**2-Hydroxyheptanoic acid**

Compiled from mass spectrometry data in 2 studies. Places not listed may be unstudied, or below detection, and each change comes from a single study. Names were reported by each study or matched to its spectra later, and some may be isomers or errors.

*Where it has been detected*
  blood serum (Homo sapiens) | 1 study
  blood serum (Homo sapiens with Plasmodium falciparum) | 1 study
  hippocampus (Rattus norvegicus) | 1 study